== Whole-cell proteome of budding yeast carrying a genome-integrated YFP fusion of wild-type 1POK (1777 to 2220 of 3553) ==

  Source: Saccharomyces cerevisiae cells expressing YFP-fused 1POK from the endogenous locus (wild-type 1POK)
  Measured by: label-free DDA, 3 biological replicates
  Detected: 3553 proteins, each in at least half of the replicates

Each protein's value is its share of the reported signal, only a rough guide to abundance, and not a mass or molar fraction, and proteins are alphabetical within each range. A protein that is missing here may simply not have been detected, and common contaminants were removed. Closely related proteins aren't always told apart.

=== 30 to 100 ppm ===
gene name	description
52_1m3u-wt	
ABD1	mRNA cap guanine-N(7) methyltransferase
ACF4	Assembly-complementing factor 4
AFG3	Mitochondrial inner membrane m-AAA protease component YTA10
AIM24	Altered inheritance of mitochondria protein 24, mitochondrial
AIM29	Altered inheritance rate of mitochondria protein 29
AIP1	Actin-interacting protein 1
AKR1	Palmitoyltransferase AKR1
ALG13	UDP-N-acetylglucosamine transferase subunit ALG13
ALG9	Alpha-1,2-mannosyltransferase ALG9
ALR1	Magnesium transporter ALR1
AMS1	Alpha-mannosidase
ANT1	Peroxisomal adenine nucleotide transporter 1
APS3	AP-3 complex subunit sigma
ARC19	Actin-related protein 2/3 complex subunit 4
ARC40	Actin-related protein 2/3 complex subunit 1
ARF1	ADP-ribosylation factor 1
ARG8	Acetylornithine aminotransferase, mitochondrial
ARH1	Probable NADPH:adrenodoxin oxidoreductase, mitochondrial
ARP8	Actin-like protein ARP8
ASK10	Activator of SKN7 protein 10
ASM4	Nucleoporin ASM4
AST2	Protein AST2
ATP12	Protein ATP12, mitochondrial
ATP14	ATP synthase subunit H, mitochondrial
ATP18	ATP synthase subunit J, mitochondrial
AVT1	Vacuolar amino acid transporter 1
BCK1	Serine/threonine-protein kinase BCK1/SLK1/SSP31
BEM3	GTPase-activating protein BEM3
BEM4	GTPase-GDP dissociation stimulator BEM4
BET3	Trafficking protein particle complex subunit BET3
BET4	Geranylgeranyl transferase type-2 subunit alpha
BIM1	Protein BIM1
BIO2	Biotin synthase, mitochondrial
BNI1	Protein BNI1
BNI4	Protein BNI4
BPL1	Biotin--protein ligase
BUD3	Bud site selection protein 3
BUD4	Bud site selection protein 4
BUD6	Bud site selection protein 6
BYE1	Transcription factor BYE1
CAB3	Coenzyme A biosynthesis protein 3
CAB4	Phosphopantetheine adenylyltransferase
CAF130	Protein CAF130
CAF16	CCR4-associated factor 16
CDC1	Cell division control protein 1
CDC123	Translation initiation factor eIF2 assembly protein
CDC36	General negative regulator of transcription subunit 2
CDC8	Thymidylate kinase
CHO1	CDP-diacylglycerol--serine O-phosphatidyltransferase
CKA1	Casein kinase II subunit alpha
CKB2	Casein kinase II subunit beta'
COG1	Conserved oligomeric Golgi complex subunit 1
COQ1	Hexaprenyl pyrophosphate synthase, mitochondrial
COQ11	MIOREX complex component 2
COX4	Cytochrome c oxidase subunit 4, mitochondrial
CUZ1	CDC48-associated ubiquitin-like/zinc finger protein 1
DAP2	Dipeptidyl aminopeptidase B
DCS2	Inactive diphosphatase DCS2
DDP1	Diphosphoinositol polyphosphate phosphohydrolase DDP1
DFR1	Dihydrofolate reductase
DIA4	Serine--tRNA ligase, mitochondrial
DIP2	U3 small nucleolar RNA-associated protein 12
DNF1	Phospholipid-transporting ATPase DNF1
DNF2	Phospholipid-transporting ATPase DNF2
DOS2	Protein DOS2
DPB2	DNA polymerase epsilon subunit B
DUS1	tRNA-dihydrouridine(16/17) synthase [NAD(P)(+)]
ECM15	UPF0045 protein ECM15
ECM38	Glutathione hydrolase proenzyme
EFG1	rRNA-processing protein EFG1
EFM4	Protein-lysine N-methyltransferase EFM4
EGO2	Protein EGO2
EHD3	Small ribosomal subunit protein mS47
ELF1	Transcription elongation factor 1
ELP2	Elongator complex protein 2
ELP4	Elongator complex protein 4
ENT4	Epsin-4
ERG3	Delta(7)-sterol 5(6)-desaturase ERG3
ERG8	Phosphomevalonate kinase
ERJ5	ER-localized J domain-containing protein 5
ERP2	Protein ERP2
ERV1	Mitochondrial FAD-linked sulfhydryl oxidase ERV1
ERV29	ER-derived vesicles protein ERV29
ESF2	Pre-rRNA-processing protein ESF2
EXO70	Exocyst complex component EXO70
EXP1	ER export of PMA1 protein 1
FAA3	Long-chain-fatty-acid--CoA ligase 3
FAL1	ATP-dependent RNA helicase FAL1
FAR8	Factor arrest protein 8
FAU1	5-formyltetrahydrofolate cyclo-ligase
FCF2	rRNA-processing protein FCF2
FCP1	RNA polymerase II subunit A C-terminal domain phosphatase
FET3	Iron transport multicopper oxidase FET3
FET5	Iron transport multicopper oxidase FET5
FIP1	Pre-mRNA polyadenylation factor FIP1
FKH2	Fork head protein homolog 2
FMC1	ATP synthase assembly factor FMC1, mitochondrial
FMN1	Riboflavin kinase
FMP10	Uncharacterized mitochondrial membrane protein FMP10
FMP40	Protein adenylyltransferase SelO, mitochondrial
FMP46	Putative redox protein FMP46, mitochondrial
FRQ1	Calcium-binding protein NCS-1
FSH3	Family of serine hydrolases 3
FYV7	rRNA-processing protein FYV7
GAL11	Mediator of RNA polymerase II transcription subunit 15
GAL83	SNF1 protein kinase subunit beta-3
GCD10	tRNA (adenine(58)-N(1))-methyltransferase non-catalytic subunit TRM6
GCD2	Translation initiation factor eIF2B subunit delta
GCG1	Glutathione-specific gamma-glutamylcyclotransferase
GCN2	eIF-2-alpha kinase GCN2
GCR2	Glycolytic genes transcriptional activator GCR2
GCY1	Glycerol 2-dehydrogenase (NADP(+))
GET2	Golgi to ER traffic protein 2
GGA1	ADP-ribosylation factor-binding protein GGA1
GLO1	Glyoxalase I
GND2	6-phosphogluconate dehydrogenase, decarboxylating 2
GNP1	High-affinity glutamine permease
GPA2	Guanine nucleotide-binding protein alpha-2 subunit
GPM2	Phosphoglycerate mutase 2
GPN2	GPN-loop GTPase 2
GSP1	GTP-binding nuclear protein GSP1/CNR1
GSY1	Glycogen [starch] synthase isoform 1
GTB1	Glucosidase 2 subunit beta
HAL5	Serine/threonine-protein kinase HAL5
HEL2	E3 ubiquitin-protein ligase HEL2
HEM4	Uroporphyrinogen-III synthase
HER2	Glutamyl-tRNA(Gln) amidotransferase subunit A, mitochondrial
HIS2	Histidinol-phosphatase
HLJ1	Protein HLJ1
HMG1	3-hydroxy-3-methylglutaryl-coenzyme A reductase 1
HOG1	Mitogen-activated protein kinase HOG1
HPA3	D-amino-acid N-acetyltransferase HPA3
HPR1	THO complex subunit HPR1
HRK1	Serine/threonine-protein kinase HRK1
HRR25	Casein kinase I homolog HRR25
HSF1	Heat shock transcription factor
HSH155	U2 snRNP component HSH155
HSP150	Cell wall mannoprotein HSP150
HSU1	Homocysteine/cysteine synthase
HXT2	High-affinity glucose transporter HXT2
HXT3	Low-affinity glucose transporter HXT3
IES3	Ino eighty subunit 3
IES5	Ino eighty subunit 5
IMG2	Large ribosomal subunit protein mL49
IMO32	Probable alcohol acetyltransferase
INM1	Inositol monophosphatase 1
INO1	Inositol-3-phosphate synthase
IOC3	ISWI one complex protein 3
IST2	Increased sodium tolerance protein 2
IXR1	Intrastrand cross-link recognition protein
JIP5	WD repeat-containing protein JIP5
JSN1	Protein JSN1
KCS1	Inositol hexakisphosphate kinase 1
KIN1	Serine/threonine protein kinase KIN1
KSP1	Serine/threonine-protein kinase KSP1
LAG2	Cullin-associated NEDD8-dissociated protein 1 homolog
LCB2	Serine palmitoyltransferase 2
LCB4	Sphingoid long chain base kinase 4
LEA1	U2 small nuclear ribonucleoprotein A'
LSM2	LSM complex subunit LSM2
LSM5	LSM complex subunit LSM5
LSM7	LSM complex subunit LSM7
LSO2	Protein LSO2
LYS20	Homocitrate synthase, cytosolic isozyme
MAK16	Protein MAK16
MAK3	N-alpha-acetyltransferase 30
MAM3	Protein MAM3
MDR1	GTPase-activating protein GYP2
MDV1	Mitochondrial division protein 1
MED1	Mediator of RNA polymerase II transcription subunit 1
MED11	Mediator of RNA polymerase II transcription subunit 11
MED8	Mediator of RNA polymerase II transcription subunit 8
MGR1	Mitochondrial inner membrane i-AAA protease supercomplex subunit MGR1
MIC27	MICOS complex subunit MIC27
MIX23	Mitochondrial intermembrane space cysteine motif-containing protein MIX23
MLF3	Protein MLF3
MNL2	Putative endoplasmic reticulum mannosidase MNL2
MNN10	Probable alpha-1,6-mannosyltransferase MNN10
MOB1	DBF2 kinase activator protein MOB1
MPM1	Mitochondrial peculiar membrane protein 1
MRC1	Mediator of replication checkpoint protein 1
MRP13	Small ribosomal subunit protein mS27
MRP21	Small ribosomal subunit protein bS21m
MRP7	Large ribosomal subunit protein bL27m
MRPL11	Large ribosomal subunit protein uL10m
MRPL24	Large ribosomal subunit protein bL28m
MRPL25	Large ribosomal subunit protein mL59
MRPL28	Large ribosomal subunit protein mL40
MRPL35	Large ribosomal subunit protein mL38
MRPL49	Large ribosomal subunit protein bL21m
MRPL7	Large ribosomal subunit protein uL5m
MRPL8	Large ribosomal subunit protein bL17m
MRPS18	Small ribosomal subunit protein uS11m
MRPS35	Small ribosomal subunit protein mS45
MRPS5	Small ribosomal subunit protein uS5m
MRPS9	Small ribosomal subunit protein uS9m
MSN4	Zinc finger protein MSN4
MSO1	Protein MSO1
MTF2	Mitochondrial translation factor 2
MUM2	Protein MUM2
MXR2	Peptide methionine sulfoxide reductase 2
NAM7	ATP-dependent helicase NAM7
NAM9	Small ribosomal subunit protein uS4m
NAS2	Probable 26S proteasome regulatory subunit p27
NBP2	NAP1-binding protein 2
NCS2	Cytoplasmic tRNA 2-thiolation protein 2
NGG1	SAGA complex subunit NGG1
NHP6B	Non-histone chromosomal protein 6B
NMD2	Nonsense-mediated mRNA decay protein 2
NMD3	60S ribosomal export protein NMD3
NNR1	NAD(P)H-hydrate epimerase
NOB1	20S-pre-rRNA D-site endonuclease NOB1
NOP15	Ribosome biogenesis protein 15
NPL4	Nuclear protein localization protein 4
NQM1	Transaldolase NQM1
NTA1	Protein N-terminal amidase
NTE1	Lysophospholipase NTE1
NUP1	Nucleoporin NUP1
NUP116	Nucleoporin NUP116/NSP116
NUP53	Nucleoporin NUP53
NUS1	Dehydrodolichyl diphosphate synthase complex subunit NUS1
NVJ2	Nucleus-vacuole junction protein 2
OLE1	Acyl-CoA desaturase 1
ORC5	Origin recognition complex subunit 5
OSW7	Outer spore wall protein 7
OTU2	OTU domain-containing protein 2
OXA1	Mitochondrial inner membrane protein OXA1
PAH1	Phosphatidic acid phosphohydrolase 1
PAM17	Presequence translocated-associated motor subunit PAM17, mitochondrial
PAM18	Mitochondrial import inner membrane translocase subunit TIM14
PAN2	PAN2-PAN3 deadenylation complex catalytic subunit PAN2
PDC2	Protein PDC2
PEA2	Protein PEA2
PEP12	Syntaxin PEP12
PEP3	Vacuolar membrane protein PEP3
PEP5	E3 ubiquitin-protein ligase PEP5
PET123	Small ribosomal subunit protein mS26
PEX1	Peroxisomal ATPase PEX1
PEX5	Peroxisomal targeting signal receptor
PGD1	Mediator of RNA polymerase II transcription subunit 3
PHA2	Probable prephenate dehydratase
PHO11	Acid phosphatase PHO11
PHO4	Phosphate system positive regulatory protein PHO4
PHO5	Repressible acid phosphatase
PHO84	Inorganic phosphate transporter PHO84
PHO85	Cyclin-dependent protein kinase PHO85
PIB2	Glutamine sensor PIB2
PKC1	Protein kinase C-like 1
POL3	DNA polymerase delta catalytic subunit
POP2	Poly(A) ribonuclease POP2
POS5	NADH kinase POS5, mitochondrial
PPA2	Inorganic pyrophosphatase, mitochondrial
PPH21	Serine/threonine-protein phosphatase PP2A-1 catalytic subunit
PPN1	Endopolyphosphatase
PRI1	DNA primase small subunit
PRP2	Pre-mRNA-splicing factor ATP-dependent RNA helicase-like protein PRP2
PRP21	Pre-mRNA-splicing factor PRP21
PRP22	Pre-mRNA-splicing factor ATP-dependent RNA helicase PRP22
PRP40	Pre-mRNA-processing protein PRP40
PRP5	Pre-mRNA-processing ATP-dependent RNA helicase PRP5
PRP8	Pre-mRNA-splicing factor 8
PRS2	Ribose-phosphate pyrophosphokinase 2
PSP1	Protein PSP1
PSY4	Serine/threonine-protein phosphatase 4 regulatory subunit 2
PTC4	Protein phosphatase 2C homolog 4
PTI1	Protein PTI1
PWP2	Periodic tryptophan protein 2
PXR1	Protein PXR1
PYC1	Pyruvate carboxylase 1
QCR10	Cytochrome b-c1 complex subunit 10, mitochondrial
RAD50	DNA repair protein RAD50
RAM2	Protein farnesyltransferase/geranylgeranyltransferase type-1 subunit alpha
RCL1	rRNA processing protein RCL1
RCM1	25S rRNA (cytosine(2278)-C(5))-methyltransferase
RCY1	Recyclin-1
REE1	Regulation of enolase protein 1
REH1	Cytoplasmic 60S subunit biogenesis factor REH1
REI1	Cytoplasmic 60S subunit biogenesis factor REI1
REX2	Oligoribonuclease, mitochondrial
REX4	RNA exonuclease 4
RFA3	Replication factor A protein 3
RHO5	GTP-binding protein RHO5
RIB5	Riboflavin synthase
RIM2	Mitochondrial pyrimidine nucleotide transporter RIM2
RIM20	pH-response regulator protein palA/RIM20
RLF2	Chromatin assembly factor 1 subunit A
RMD9	RNA-binding protein RMD9, mitochondrial
RNT1	Ribonuclease 3
RPB10	DNA-directed RNA polymerases I, II, and III subunit RPABC5
RPB7	DNA-directed RNA polymerase II subunit RPB7
RPC10	DNA-directed RNA polymerases I, II, and III subunit RPABC4
RPC31	DNA-directed RNA polymerase III subunit RPC7
RPF2	Ribosome biogenesis protein RPF2
RPL21A	Large ribosomal subunit protein eL21A
RPL22B	Large ribosomal subunit protein eL22B
RPL31B	Large ribosomal subunit protein eL31B
RPL42A	Large ribosomal subunit protein eL42A
RPL9B	Large ribosomal subunit protein uL6B
RPM2	Ribonuclease P protein component, mitochondrial
RRF1	Ribosome-recycling factor, mitochondrial
RRP17	Ribosomal RNA-processing protein 17
RRP4	Exosome complex component RRP4
RSA4	Ribosome assembly protein 4
RSM24	Small ribosomal subunit protein mS35
RSM25	Small ribosomal subunit protein mS23
RSN1	Uncharacterized protein RSN1
RSR1	Ras-related protein RSR1
RTN2	Reticulon-like protein 2
SAM50	Sorting assembly machinery 50 kDa subunit
SAP155	SIT4-associating protein SAP155
SBE22	Protein SBE22
SCO1	Protein SCO1, mitochondrial
SCO2	Protein SCO2, mitochondrial
SCS7	Ceramide very long chain fatty acid hydroxylase SCS7
SCW10	Probable family 17 glucosidase SCW10
SDH2	Succinate dehydrogenase [ubiquinone] iron-sulfur subunit, mitochondrial
SDH5	Succinate dehydrogenase assembly factor 2, mitochondrial
SDH8	Succinate dehydrogenase assembly factor 4, mitochondrial
SDS24	Protein SDS24
SDS3	Transcriptional regulatory protein SDS3
SDT1	Suppressor of disruption of TFIIS
SEG2	Eisosome protein SEG2
SEN1	Helicase SEN1
SEN34	tRNA-splicing endonuclease subunit SEN34
SER3	D-3-phosphoglycerate dehydrogenase 1
SFA1	S-(hydroxymethyl)glutathione dehydrogenase
SGN1	RNA-binding protein SGN1
SIP5	Protein SIP5
SKG1	Suppressor of lethality of KEX2 GAS1 double null mutant protein 1
SKG3	Protein SKG3
SKT5	Chitin synthase regulator SKT5
SLF1	Protein SLF1
SLH1	RQC trigger complex helicase SLH1
SLM1	Phosphatidylinositol 4,5-bisphosphate-binding protein SLM1
SLT2	Mitogen-activated protein kinase SLT2/MPK1
SMC4	Structural maintenance of chromosomes protein 4
SMD3	Small nuclear ribonucleoprotein Sm D3
SMY1	Kinesin-related protein SMY1
SNF2	Transcription regulatory protein SNF2
SNQ2	Protein SNQ2
SNU114	Pre-mRNA-splicing factor SNU114
SNX3	Sorting nexin-3
SNX4	Sorting nexin-4
SOL1	6-phosphogluconolactonase-like protein 1
SPB4	ATP-dependent rRNA helicase SPB4
SPC2	Signal peptidase complex subunit 2
SPC42	Spindle pole body component SPC42
SPC72	Gamma tubulin complex adapter SPC72
SPC98	Spindle pole body component SPC98
SPP382	Pre-mRNA-splicing factor SPP382
SPT15	TATA-box-binding protein
SPT7	SAGA complex subunit SPT7
SQS1	Protein SQS1
SQT1	Ribosome assembly protein SQT1
SRB4	Mediator of RNA polymerase II transcription subunit 17
SRB7	Mediator of RNA polymerase II transcription subunit 21
SRC1	Inner nuclear membrane protein SRC1
SRN2	Protein SRN2
SRY1	L-threo-3-hydroxyaspartate ammonia-lyase
SSA3	Heat shock protein SSA3
STE4	Guanine nucleotide-binding protein subunit beta
STF1	F(1)-ATPase inhibitor STF1, mitochondrial
STF2	ATPase-stabilizing factor 15 kDa protein
STP22	Suppressor protein STP22 of temperature-sensitive alpha-factor receptor and arginine permease
SUA5	Threonylcarbamoyl-AMP synthase
SWP1	Dolichyl-diphosphooligosaccharide--protein glycosyltransferase subunit SWP1
SYO1	Synchronized import protein 1
TAF1	Transcription initiation factor TFIID subunit 1
TAF11	Transcription initiation factor TFIID subunit 11
TAF4	Transcription initiation factor TFIID subunit 4
TBF1	Protein TBF1
TCO89	Target of rapamycin complex 1 subunit TCO89
TDA1	Serine/threonine-protein kinase TDA1
TFA1	Transcription initiation factor IIE subunit alpha
TFB1	General transcription and DNA repair factor IIH subunit TFB1
TFC1	Transcription factor tau 95 kDa subunit
TFC7	Transcription factor tau 55 kDa subunit
THI80	Thiamine pyrophosphokinase
THP2	THO complex subunit THP2
TKL2	Transketolase 2
TMT1	Trans-aconitate 3-methyltransferase
TOA1	Transcription initiation factor IIA large subunit
TOM7	Mitochondrial import receptor subunit TOM7
TOR1	Serine/threonine-protein kinase TOR1
TOR2	Serine/threonine-protein kinase TOR2
TRM10	tRNA (guanine(9)-N1)-methyltransferase
TRM8	tRNA (guanine-N(7)-)-methyltransferase
TSC10	3-ketodihydrosphingosine reductase TSC10
TUB4	Tubulin gamma chain
TYW3	tRNA wybutosine-synthesizing protein 3
UBA4	Adenylyltransferase and sulfurtransferase UBA4
UBC6	Ubiquitin-conjugating enzyme E2 6
UBP10	Ubiquitin carboxyl-terminal hydrolase 10
UBP14	Ubiquitin carboxyl-terminal hydrolase 14
UBX7	UBX domain-containing protein 7
URE2	Transcriptional regulator URE2
UTP13	U3 small nucleolar RNA-associated protein 13
UTP23	rRNA-processing protein UTP23
UTP25	U3 small nucleolar RNA-associated protein 25
UTP30	Ribosome biogenesis protein UTP30
UTP4	U3 small nucleolar RNA-associated protein 4
UTP5	U3 small nucleolar RNA-associated protein 5
UTP6	U3 small nucleolar RNA-associated protein 6
UTR1	NAD(+) kinase
UTR2	Congo red hypersensitive protein 2
VAR1	Small ribosomal subunit protein uS3m
VHS3	Phosphopantothenoylcysteine decarboxylase subunit VHS3
VID30	GID complex subunit 1
VPS17	Vacuolar protein sorting-associated protein 17
VPS28	Vacuolar protein sorting-associated protein 28
VPS75	Vacuolar protein sorting-associated protein 75
VPS9	Vacuolar protein sorting-associated protein 9
WHI2	Growth regulation protein
WHI3	Protein WHI3
YBL028C	UPF0642 protein YBL028C
YBR242W	5'-deoxynucleotidase YBR242W
YBR255C-A	Uncharacterized protein YBR255C-A
YCH1	CDC25-like phosphatase YCH1
YCR016W	Uncharacterized protein YCR016W
YCR102C	Uncharacterized protein YCR102C
YCS4	Condensin complex subunit 1
YDL086W	Putative carboxymethylenebutenolidase
YDR061W	Uncharacterized ABC transporter ATP-binding protein YDR061W
YER010C	4-hydroxy-4-methyl-2-oxoglutarate aldolase
YER034W	Uncharacterized protein YER034W
YGL082W	Uncharacterized protein YGL082W
YGL159W	Uncharacterized protein YGL159W
YGR111W	Uncharacterized protein YGR111W
YHI9	Uncharacterized isomerase YHI9
YHR112C	Uncharacterized trans-sulfuration enzyme YHR112C
YHR138C	Uncharacterized protein YHR138C
YIL108W	Putative zinc metalloproteinase YIL108W
YIM1	Protein YIM1
YKL069W	Free methionine-R-sulfoxide reductase
YKL091C	CRAL-TRIO domain-containing protein YKL091C
YLR118C	Acyl-protein thioesterase 1
YMR209C	Uncharacterized protein YMR209C
YMR310C	Putative methyltransferase YMR310C
YNL035C	Uncharacterized WD repeat-containing protein YNL035C
YNL115C	Uncharacterized vacuolar membrane protein YNL115C
YNL193W	Uncharacterized protein YNL193W
YOR283W	Broad-specificity phosphatase YOR283W
YPL067C	Uncharacterized protein YPL067C